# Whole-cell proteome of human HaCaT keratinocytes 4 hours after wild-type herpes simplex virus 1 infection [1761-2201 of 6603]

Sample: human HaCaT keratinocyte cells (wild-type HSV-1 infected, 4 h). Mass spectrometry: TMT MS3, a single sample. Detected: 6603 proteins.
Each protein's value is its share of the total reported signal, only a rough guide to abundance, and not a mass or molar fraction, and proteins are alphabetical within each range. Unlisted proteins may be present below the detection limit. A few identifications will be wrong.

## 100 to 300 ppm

| gene | protein |
| --- | --- |
| AAR2 | Protein AAR2 homolog |
| ABCF3 | ATP-binding cassette sub-family F member 3 |
| ABLIM1 | Actin-binding LIM protein 1 |
| ABRAXAS2 | BRISC complex subunit Abraxas 2 |
| ACAD9 | Complex I assembly factor ACAD9, mitochondrial |
| ACO1 | Cytoplasmic aconitate hydratase |
| ACP1 | Low molecular weight phosphotyrosine protein phosphatase |
| ACSL4 | Long-chain-fatty-acid--CoA ligase 4 |
| ADAM10 | Disintegrin and metalloproteinase domain-containing protein 10 |
| ADAM17 | Disintegrin and metalloproteinase domain-containing protein 17 |
| AFF4 | AF4/FMR2 family member 4 |
| AFTPH | Aftiphilin |
| AGO2 | Protein argonaute-2 |
| AGR2 | Anterior gradient protein 2 homolog |
| AGRN | Agrin |
| AHCYL1 | S-adenosylhomocysteine hydrolase-like protein 1 |
| AK3 | GTP:AMP phosphotransferase AK3, mitochondrial |
| AKAP8L | A-kinase anchor protein 8-like |
| AKR7A2 | Aflatoxin B1 aldehyde reductase member 2 |
| ALDH2 | Aldehyde dehydrogenase, mitochondrial |
| ALDOC | Fructose-bisphosphate aldolase C |
| ALG5 | Dolichyl-phosphate beta-glucosyltransferase |
| ANAPC1 | Anaphase-promoting complex subunit 1 |
| ANKRD11 | Ankyrin repeat domain-containing protein 11 |
| ANKS1A | Ankyrin repeat and SAM domain-containing protein 1A |
| ANPEP | Aminopeptidase N |
| AP1M1 | AP-1 complex subunit mu-1 |
| ARGLU1 | Arginine and glutamate-rich protein 1 |
| ARHGAP18 | Rho GTPase-activating protein 18 |
| ARHGAP21 | Rho GTPase-activating protein 21 |
| ARHGAP35 | Rho GTPase-activating protein 35 |
| ARHGEF5 | Rho guanine nucleotide exchange factor 5 |
| ARID1A | AT-rich interactive domain-containing protein 1A |
| ARID1B | AT-rich interactive domain-containing protein 1B |
| ARPC5 | Actin-related protein 2/3 complex subunit 5 |
| ASH2L | Set1/Ash2 histone methyltransferase complex subunit ASH2 |
| ATAD1 | Outer mitochondrial transmembrane helix translocase |
| ATG3 | Ubiquitin-like-conjugating enzyme ATG3 |
| ATG9A | Autophagy-related protein 9A |
| ATL2 | Atlastin-2 |
| ATP5PF | ATP synthase peripheral stalk subunit F6, mitochondrial |
| ATP6V1H | V-type proton ATPase subunit H |
| ATXN2 | Ataxin-2 |
| BAG5 | BAG family molecular chaperone regulator 5 |
| BAG6 | Large proline-rich protein BAG6 |
| BAX | Apoptosis regulator BAX |
| BCCIP | BRCA2 and CDKN1A-interacting protein |
| BLVRA | Biliverdin reductase A |
| BOP1 | Ribosome biogenesis protein BOP1 |
| BRD3 | Bromodomain-containing protein 3 |
| BSG | Basigin |
| BTF3L4 | Transcription factor BTF3 homolog 4 |
| C1orf52 | UPF0690 protein C1orf52 |
| CALU | Calumenin |
| CAMK2G | Calcium/calmodulin-dependent protein kinase type II subunit gamma |
| CAPZA2 | F-actin-capping protein subunit alpha-2 |
| CARD11 | Caspase recruitment domain-containing protein 11 |
| CARM1 | Histone-arginine methyltransferase CARM1 |
| CCDC43 | Coiled-coil domain-containing protein 43 |
| CCDC86 | Coiled-coil domain-containing protein 86 |
| CCNB1 | G2/mitotic-specific cyclin-B1 |
| CD2BP2 | CD2 antigen cytoplasmic tail-binding protein 2 |
| CD9 | CD9 antigen |
| CDC20 | Cell division cycle protein 20 homolog |
| CDC23 | Cell division cycle protein 23 homolog |
| CDK13 | Cyclin-dependent kinase 13 |
| CDK2 | Cyclin-dependent kinase 2 |
| CDK5RAP2 | CDK5 regulatory subunit-associated protein 2 |
| CDKAL1 | Threonylcarbamoyladenosine tRNA methylthiotransferase |
| CDKN2AIP | CDKN2A-interacting protein |
| CEP78 | Centrosomal protein of 78 kDa |
| CHAF1B | Chromatin assembly factor 1 subunit B |
| CHD1 | Chromodomain-helicase-DNA-binding protein 1 |
| CIZ1 | Cip1-interacting zinc finger protein |
| CLPB | Mitochondrial disaggregase |
| CLPTM1 | Putative lipid scramblase CLPTM1 |
| CLPX | ATP-dependent clpX-like chaperone, mitochondrial |
| CLTA | Clathrin light chain A |
| CMAS | N-acylneuraminate cytidylyltransferase |
| CNBP | CCHC-type zinc finger nucleic acid binding protein |
| COA7 | Cytochrome c oxidase assembly factor 7 |
| COG5 | Conserved oligomeric Golgi complex subunit 5 |
| COIL | Coilin |
| COMT | Catechol O-methyltransferase |
| COPS3 | COP9 signalosome complex subunit 3 |
| COPS6 | COP9 signalosome complex subunit 6 |
| CPNE1 | Copine-1 |
| CPSF3 | Cleavage and polyadenylation specificity factor subunit 3 |
| CPSF7 | Cleavage and polyadenylation specificity factor subunit 7 |
| CRABP2 | Cellular retinoic acid-binding protein 2 |
| CRIP1 | Cysteine-rich protein 1 |
| CRK | Adapter molecule crk |
| CRNKL1 | Crooked neck-like protein 1 |
| CSK | Tyrosine-protein kinase CSK |
| CSRP1 | Cysteine and glycine-rich protein 1 |
| CSTB | Cystatin-B |
| CTDSPL2 | CTD small phosphatase-like protein 2 |
| CUL1 | Cullin-1 |
| CUL4A | Cullin-4A |
| DAAM1 | Disheveled-associated activator of morphogenesis 1 |
| DAP3 | Small ribosomal subunit protein mS29 |
| DBT | Lipoamide acyltransferase component of branched-chain alpha-keto acid dehydrogenase complex, mitochondrial |
| DCAF1 | DDB1- and CUL4-associated factor 1 |
| DCTN2 | Dynactin subunit 2 |
| DCTN6 | Dynactin subunit 6 |
| DDOST | Dolichyl-diphosphooligosaccharide--protein glycosyltransferase 48 kDa subunit |
| DDX51 | ATP-dependent RNA helicase DDX51 |
| DENR | Density-regulated protein |
| DERA | Deoxyribose-phosphate aldolase |
| DFFA | DNA fragmentation factor subunit alpha |
| DHX37 | Probable ATP-dependent RNA helicase DHX37 |
| DHX57 | Putative ATP-dependent RNA helicase DHX57 |
| DHX8 | ATP-dependent RNA helicase DHX8 |
| DIS3L2 | DIS3-like exonuclease 2 |
| DNAAF10 | Dynein axonemal assembly factor 10 |
| DNAJC10 | DnaJ homolog subfamily C member 10 |
| DNAJC8 | DnaJ homolog subfamily C member 8 |
| DPYSL3 | Dihydropyrimidinase-related protein 3 |
| DTL | Denticleless protein homolog |
| DTX3L | E3 ubiquitin-protein ligase DTX3L |
| DUS2 | tRNA-dihydrouridine(20) synthase [NAD(P)+]-like |
| EARS2 | Nondiscriminating glutamyl-tRNA synthetase EARS2, mitochondrial |
| EDC3 | Enhancer of mRNA-decapping protein 3 |
| EIF2B3 | Translation initiation factor eIF2B subunit gamma |
| EIF2D | Eukaryotic translation initiation factor 2D |
| EIF3K | Eukaryotic translation initiation factor 3 subunit K |
| EIF4E | Eukaryotic translation initiation factor 4E |
| EIF4H | Eukaryotic translation initiation factor 4H |
| ENAH | Protein enabled homolog |
| ERGIC3 | Endoplasmic reticulum-Golgi intermediate compartment protein 3 |
| ERH | Enhancer of rudimentary homolog |
| ESD | S-formylglutathione hydrolase |
| ESF1 | ESF1 homolog |
| ESRP1 | Epithelial splicing regulatory protein 1 |
| ESS2 | Splicing factor ESS-2 homolog |
| ESYT2 | Extended synaptotagmin-2 |
| EXOSC7 | Exosome complex component RRP42 |
| EZH2 | Histone-lysine N-methyltransferase EZH2 |
| FAF1 | FAS-associated factor 1 |
| FAHD2A | Oxaloacetate tautomerase FAHD2A, mitochondrial |
| FAM111A | Serine protease FAM111A |
| FIP1L1 | Pre-mRNA 3'-end-processing factor FIP1 |
| FKBP2 | Peptidyl-prolyl cis-trans isomerase FKBP2 |
| FKBP3 | Peptidyl-prolyl cis-trans isomerase FKBP3 |
| FKBP8 | Peptidyl-prolyl cis-trans isomerase FKBP8 |
| FMR1 | Fragile X messenger ribonucleoprotein 1 |
| FTO | Alpha-ketoglutarate-dependent dioxygenase FTO |
| FYCO1 | FYVE and coiled-coil domain-containing protein 1 |
| GAK | Cyclin-G-associated kinase |
| GALNT3 | Polypeptide N-acetylgalactosaminyltransferase 3 |
| GALNT5 | Polypeptide N-acetylgalactosaminyltransferase 5 |
| GALNT7 | N-acetylgalactosaminyltransferase 7 |
| GCC2 | GRIP and coiled-coil domain-containing protein 2 |
| GCLC | Glutamate--cysteine ligase catalytic subunit |
| GHITM | Growth hormone-inducible transmembrane protein |
| GIT1 | ARF GTPase-activating protein GIT1 |
| GLG1 | Golgi apparatus protein 1 |
| GNB1L | Guanine nucleotide-binding protein subunit beta-like protein 1 |
| GNL1 | Guanine nucleotide-binding protein-like 1 |
| GNPDA1 | Glucosamine-6-phosphate deaminase 1 |
| GOLGA5 | Golgin subfamily A member 5 |
| GRIPAP1 | GRIP1-associated protein 1 |
| GTF2E1 | General transcription factor IIE subunit 1 |
| GTF2F2 | General transcription factor IIF subunit 2 |
| GTF3C5 | General transcription factor 3C polypeptide 5 |
| H1-4 | Histone H1.4 |
| H2AC18 | Histone H2A type 2-A |
| HDGFL2 | Hepatoma-derived growth factor-related protein 2 |
| HEBP1 | Heme-binding protein 1 |
| HERC2 | E3 ubiquitin-protein ligase HERC2 |
| HINT1 | Adenosine 5'-monophosphoramidase HINT1 |
| HLA-A | HLA class I histocompatibility antigen, A alpha chain |
| HMBS | Porphobilinogen deaminase |
| HMCES | Abasic site processing protein HMCES |
| HMGB2 | High mobility group protein B2 |
| HMGN2 | Non-histone chromosomal protein HMG-17 |
| HMGN5 | High mobility group nucleosome-binding domain-containing protein 5 |
| HNRNPA0 | Heterogeneous nuclear ribonucleoprotein A0 |
| HNRNPH2 | Heterogeneous nuclear ribonucleoprotein H2 |
| HOMER3 | Homer protein homolog 3 |
| HSPA14 | Heat shock 70 kDa protein 14 |
| IDH2 | Isocitrate dehydrogenase [NADP], mitochondrial |
| IGBP1 | Immunoglobulin-binding protein 1 |
| IGF1R | Insulin-like growth factor 1 receptor |
| INTS3 | Integrator complex subunit 3 |
| KCTD12 | BTB/POZ domain-containing protein KCTD12 |
| KIF1B | Kinesin-like protein KIF1B |
| KIF21A | Kinesin-like protein KIF21A |
| KIF3B | Kinesin-like protein KIF3B |
| KLC4 | Kinesin light chain 4 |
| KMT2D | Histone-lysine N-methyltransferase 2D |
| KPNA2 | Importin subunit alpha-1 |
| KPNA6 | Importin subunit alpha-7 |
| L2HGDH | L-2-hydroxyglutarate dehydrogenase, mitochondrial |
| LACTB2 | Endoribonuclease LACTB2 |
| LANCL2 | LanC-like protein 2 |
| LBR | Delta(14)-sterol reductase LBR |
| LIN7C | Protein lin-7 homolog C |
| LLGL2 | LLGL scribble cell polarity complex component 2 |
| LPCAT2 | Lysophosphatidylcholine acyltransferase 2 |
| LRSAM1 | E3 ubiquitin-protein ligase LRSAM1 |
| LSS | Lanosterol synthase |
| LZTFL1 | Leucine zipper transcription factor-like protein 1 |
| MAGED2 | Melanoma-associated antigen D2 |
| MAN2A1 | Alpha-mannosidase 2 |
| MANF | Mesencephalic astrocyte-derived neurotrophic factor |
| MAP1S | Microtubule-associated protein 1S |
| MAPRE2 | Microtubule-associated protein RP/EB family member 2 |
| MARK3 | MAP/microtubule affinity-regulating kinase 3 |
| MAST4 | Microtubule-associated serine/threonine-protein kinase 4 |
| METTL13 | eEF1A lysine and N-terminal methyltransferase |
| MFN2 | Mitofusin-2 |
| MGME1 | Mitochondrial genome maintenance exonuclease 1 |
| MIA2 | Melanoma inhibitory activity protein 2 |
| MICAL3 | [F-actin]-monooxygenase MICAL3 |
| MIDEAS | Mitotic deacetylase-associated SANT domain protein |
| MINK1 | Misshapen-like kinase 1 |
| MIX23 | Protein MIX23 |
| MLH1 | DNA mismatch repair protein Mlh1 |
| MLKL | Mixed lineage kinase domain-like protein |
| MRI1 | Methylthioribose-1-phosphate isomerase |
| MRPL1 | Large ribosomal subunit protein uL1m |
| MRPL11 | Large ribosomal subunit protein uL11m |
| MRPL15 | Large ribosomal subunit protein uL15m |
| MRPL16 | Large ribosomal subunit protein uL16m |
| MRPL44 | Large ribosomal subunit protein mL44 |
| MRPL46 | Large ribosomal subunit protein mL46 |
| MRPL48 | Large ribosomal subunit protein mL48 |
| MSH3 | DNA mismatch repair protein Msh3 |
| MTAP | S-methyl-5'-thioadenosine phosphorylase |
| MTPAP | Poly(A) RNA polymerase, mitochondrial |
| MTR | Methionine synthase |
| MVD | Diphosphomevalonate decarboxylase |
| N4BP1 | NEDD4-binding protein 1 |
| NAA50 | N-alpha-acetyltransferase 50 |
| NCAPD3 | Condensin-2 complex subunit D3 |
| NDC80 | Kinetochore protein NDC80 homolog |
| NDUFA10 | NADH dehydrogenase [ubiquinone] 1 alpha subcomplex subunit 10, mitochondrial |
| NDUFS3 | NADH dehydrogenase [ubiquinone] iron-sulfur protein 3, mitochondrial |
| NDUFV2 | NADH dehydrogenase [ubiquinone] flavoprotein 2, mitochondrial |
| NDUFV3 | NADH dehydrogenase [ubiquinone] flavoprotein 3, mitochondrial |
| NELFA | Negative elongation factor A |
| NELFB | Negative elongation factor B |
| NFAT5 | Nuclear factor of activated T-cells 5 |
| NFKB1 | Nuclear factor NF-kappa-B p105 subunit |
| NFXL1 | NF-X1-type zinc finger protein NFXL1 |
| NIPSNAP3A | Protein NipSnap homolog 3A |
| NOB1 | RNA-binding protein NOB1 |
| NOC2L | Nucleolar complex protein 2 homolog |
| NOP16 | Nucleolar protein 16 |
| NPLOC4 | Nuclear protein localization protein 4 homolog |
| NR3C1 | Glucocorticoid receptor |
| NRDC | Nardilysin |
| NSD3 | Histone-lysine N-methyltransferase NSD3 |
| NSDHL | Sterol-4-alpha-carboxylate 3-dehydrogenase, decarboxylating |
| NT5C2 | Cytosolic purine 5'-nucleotidase |
| NT5DC1 | 5'-nucleotidase domain-containing protein 1 |
| NTPCR | Cancer-related nucleoside-triphosphatase |
| NUCKS1 | Nuclear ubiquitous casein and cyclin-dependent kinase substrate 1 |
| NUDCD1 | NudC domain-containing protein 1 |
| NUMBL | Numb-like protein |
| NUP37 | Nucleoporin Nup37 |
| OAS3 | 2'-5'-oligoadenylate synthase 3 |
| OBI1 | ORC ubiquitin ligase 1 |
| ORC1 | Origin recognition complex subunit 1 |
| OSBPL3 | Oxysterol-binding protein-related protein 3 |
| OSBPL8 | Oxysterol-binding protein-related protein 8 |
| OTUD4 | OTU domain-containing protein 4 |
| OTUD7B | OTU domain-containing protein 7B |
| OXSR1 | Serine/threonine-protein kinase OSR1 |
| PACSIN2 | Protein kinase C and casein kinase substrate in neurons protein 2 |
| PACSIN3 | Protein kinase C and casein kinase substrate in neurons protein 3 |
| PAK1IP1 | p21-activated protein kinase-interacting protein 1 |
| PATL1 | Protein PAT1 homolog 1 |
| PBDC1 | Protein PBDC1 |
| PCID2 | PCI domain-containing protein 2 |
| PCYOX1 | Prenylcysteine oxidase 1 |
| PDHA1 | Pyruvate dehydrogenase E1 component subunit alpha, somatic form, mitochondrial |
| PDHX | Pyruvate dehydrogenase protein X component, mitochondrial |
| PDLIM4 | PDZ and LIM domain protein 4 |
| PGK2 | Phosphoglycerate kinase 2 |
| PHF6 | PHD finger protein 6 |
| PHLDB2 | Pleckstrin homology-like domain family B member 2 |
| PI4KA | Phosphatidylinositol 4-kinase alpha |
| PIGK | GPI-anchor transamidase |
| PIK3C3 | Phosphatidylinositol 3-kinase catalytic subunit type 3 |
| PIP4K2B | Phosphatidylinositol 5-phosphate 4-kinase type-2 beta |
| PITPNA | Phosphatidylinositol transfer protein alpha isoform |
| PLCG1 | 1-phosphatidylinositol 4,5-bisphosphate phosphodiesterase gamma-1 |
| PLD1 | Phospholipase D1 |
| PLS1 | Plastin-1 |
| PMS2 | Mismatch repair endonuclease PMS2 |
| POLR1B | DNA-directed RNA polymerase I subunit RPA2 |
| POLR1E | DNA-directed RNA polymerase I subunit RPA49 |
| POLR1G | DNA-directed RNA polymerase I subunit RPA34 |
| PPA2 | Inorganic pyrophosphatase 2, mitochondrial |
| PPAT | Amidophosphoribosyltransferase |
| PPIE | Peptidyl-prolyl cis-trans isomerase E |
| PPIG | Peptidyl-prolyl cis-trans isomerase G |
| PPIL2 | RING-type E3 ubiquitin-protein ligase PPIL2 |
| PPP1R7 | Protein phosphatase 1 regulatory subunit 7 |
| PPP1R8 | Nuclear inhibitor of protein phosphatase 1 |
| PPP2R5D | Serine/threonine-protein phosphatase 2A 56 kDa regulatory subunit delta isoform |
| PPP4R3B | Serine/threonine-protein phosphatase 4 regulatory subunit 3B |
| PPWD1 | Peptidylprolyl isomerase domain and WD repeat-containing protein 1 |
| PRKAR2A | cAMP-dependent protein kinase type II-alpha regulatory subunit |
| PRMT3 | Protein arginine N-methyltransferase 3 |
| PRPF4 | U4/U6 small nuclear ribonucleoprotein Prp4 |
| PRPSAP2 | Phosphoribosyl pyrophosphate synthase-associated protein 2 |
| PSMA2 | Proteasome subunit alpha type-2 |
| PSMB3 | Proteasome subunit beta type-3 |
| PSMD5 | 26S proteasome non-ATPase regulatory subunit 5 |
| PTK2B | Protein-tyrosine kinase 2-beta |
| PTMS | Parathymosin |
| PTPN12 | Tyrosine-protein phosphatase non-receptor type 12 |
| PTPN13 | Tyrosine-protein phosphatase non-receptor type 13 |
| PTPN23 | Tyrosine-protein phosphatase non-receptor type 23 |
| PUM1 | Pumilio homolog 1 |
| QRSL1 | Glutamyl-tRNA(Gln) amidotransferase subunit A, mitochondrial |
| RAB2B | Ras-related protein Rab-2B |
| RABEP1 | Rab GTPase-binding effector protein 1 |
| RABGGTA | Geranylgeranyl transferase type-2 subunit alpha |
| RAD21 | Double-strand-break repair protein rad21 homolog |
| RALGAPA1 | Ral GTPase-activating protein subunit alpha-1 |
| RANBP1 | Ran-specific GTPase-activating protein |
| RB1CC1 | RB1-inducible coiled-coil protein 1 |
| RBL1 | Retinoblastoma-like protein 1 |
| RBM34 | RNA-binding protein 34 |
| RCN2 | Reticulocalbin-2 |
| RELA | Transcription factor p65 |
| RELCH | RAB11-binding protein RELCH |
| REPS1 | RalBP1-associated Eps domain-containing protein 1 |
| RETSAT | All-trans-retinol 13,14-reductase |
| RFC5 | Replication factor C subunit 5 |
| RIGI | Antiviral innate immune response receptor RIG-I |
| RNF113A | E3 ubiquitin-protein ligase RNF113A |
| RPL7L1 | Ribosomal protein uL30-like |
| RPP38 | Ribonuclease P protein subunit p38 |
| RPS21 | Small ribosomal subunit protein eS21 |
| RPS28 | Small ribosomal subunit protein eS28 |
| RPS29 | Small ribosomal subunit protein uS14 |
| RRP15 | RRP15-like protein |
| RRP36 | Ribosomal RNA processing protein 36 homolog |
| RRP8 | Ribosomal RNA-processing protein 8 |
| RRS1 | Ribosome biogenesis regulatory protein homolog |
| RSBN1L | Lysine-specific demethylase RSBN1L |
| RTKN | Rhotekin |
| S100A16 | Protein S100-A16 |
| S100A2 | Protein S100-A2 |
| S100A6 | Protein S100-A6 |
| SAMHD1 | Deoxynucleoside triphosphate triphosphohydrolase SAMHD1 |
| SAMM50 | Sorting and assembly machinery component 50 homolog |
| SAP18 | Histone deacetylase complex subunit SAP18 |
| SCRN1 | Secernin-1 |
| SDHB | Succinate dehydrogenase [ubiquinone] iron-sulfur subunit, mitochondrial |
| SEC24B | Protein transport protein Sec24B |
| SEC62 | Translocation protein SEC62 |
| SETD2 | Histone-lysine N-methyltransferase SETD2 |
| SF3B6 | Splicing factor 3B subunit 6 |
| SGPL1 | Sphingosine-1-phosphate lyase 1 |
| SLC25A22 | Mitochondrial glutamate carrier 1 |
| SLFN5 | Schlafen family member 5 |
| SLIRP | SRA stem-loop-interacting RNA-binding protein, mitochondrial |
| SNUPN | Snurportin-1 |
| SOX15 | Transcription factor SOX-15 |
| SPART | Spartin |
| SPIN1 | Spindlin-1 |
| SPR | Sepiapterin reductase |
| SQOR | Sulfide:quinone oxidoreductase, mitochondrial |
| SQSTM1 | Sequestosome-1 |
| SREK1 | Splicing regulatory glutamine/lysine-rich protein 1 |
| SRSF2 | Serine/arginine-rich splicing factor 2 |
| SRSF9 | Serine/arginine-rich splicing factor 9 |
| ST14 | Suppressor of tumorigenicity 14 protein |
| STARD13 | StAR-related lipid transfer protein 13 |
| STAT6 | Signal transducer and activator of transcription 6 |
| STRN | Striatin |
| STX5 | Syntaxin-5 |
| SYAP1 | Synapse-associated protein 1 |
| SYK | Tyrosine-protein kinase SYK |
| TACC1 | Transforming acidic coiled-coil-containing protein 1 |
| TARDBP | TAR DNA-binding protein 43 |
| TASOR | Protein TASOR |
| TASOR2 | Protein TASOR 2 |
| TBCD | Tubulin-specific chaperone D |
| TBL3 | Transducin beta-like protein 3 |
| TFIP11 | Tuftelin-interacting protein 11 |
| TGFBI | Transforming growth factor-beta-induced protein ig-h3 |
| THOC5 | THO complex subunit 5 |
| TIMM50 | Mitochondrial import inner membrane translocase subunit TIM50 |
| TIMMDC1 | Complex I assembly factor TIMMDC1, mitochondrial |
| TK1 | Thymidine kinase, cytosolic |
| TKFC | Triokinase/FMN cyclase |
| TM9SF2 | Transmembrane 9 superfamily member 2 |
| TMA7 | Translation machinery-associated protein 7 |
| TMED10 | Transmembrane emp24 domain-containing protein 10 |
| TMED2 | Transmembrane emp24 domain-containing protein 2 |
| TMED9 | Transmembrane emp24 domain-containing protein 9 |
| TMX1 | Thioredoxin-related transmembrane protein 1 |
| TMX3 | Protein disulfide-isomerase TMX3 |
| TNC | Tenascin |
| TPRN | Taperin |
| TRA2B | Transformer-2 protein homolog beta |
| TRIM56 | E3 ubiquitin-protein ligase TRIM56 |
| TRIP4 | Activating signal cointegrator 1 |
| TRIP6 | Thyroid receptor-interacting protein 6 |
| TRMT1 | tRNA (guanine(26)-N(2))-dimethyltransferase |
| TRMT5 | tRNA (guanine(37)-N(1))-methyltransferase |
| TTLL12 | Tubulin--tyrosine ligase-like protein 12 |
| TUBA4A | Tubulin alpha-4A chain |
| TXNDC9 | Thioredoxin domain-containing protein 9 |
| UAP1 | UDP-N-acetylhexosamine pyrophosphorylase |
| UBE2M | NEDD8-conjugating enzyme Ubc12 |
| UBE2V1 | Ubiquitin-conjugating enzyme E2 variant 1 |
| UBE3A | Ubiquitin-protein ligase E3A |
| UPF3A | Regulator of nonsense transcripts 3A |
| URB1 | Nucleolar pre-ribosomal-associated protein 1 |
| USP34 | Ubiquitin carboxyl-terminal hydrolase 34 |
| USP39 | Ubiquitin carboxyl-terminal hydrolase 39 |
| UTP18 | U3 small nucleolar RNA-associated protein 18 homolog |
| VBP1 | Prefoldin subunit 3 |
| VPS39 | Vam6/Vps39-like protein |
| VPS50 | Syndetin |
| VRK1 | Serine/threonine-protein kinase VRK1 |
| VTA1 | Vacuolar protein sorting-associated protein VTA1 homolog |
| WDR12 | Ribosome biogenesis protein WDR12 |
| WDR75 | WD repeat-containing protein 75 |
| XPO7 | Exportin-7 |
| YAP1 | Transcriptional coactivator YAP1 |
| YARS2 | Tyrosine--tRNA ligase, mitochondrial |
| YKT6 | Synaptobrevin homolog YKT6 |
| YTHDC2 | 3'-5' RNA helicase YTHDC2 |
| YTHDF3 | YTH domain-containing family protein 3 |
| ZC3H13 | Zinc finger CCCH domain-containing protein 13 |
| ZC3H7B | Zinc finger CCCH domain-containing protein 7B |
| ZC3HC1 | Zinc finger C3HC-type protein 1 |
| ZFYVE16 | Zinc finger FYVE domain-containing protein 16 |
| ZMPSTE24 | CAAX prenyl protease 1 homolog |
| ZNF280C | Zinc finger protein 280C |
| ZNF326 | DBIRD complex subunit ZNF326 |
| ZNF598 | E3 ubiquitin-protein ligase ZNF598 |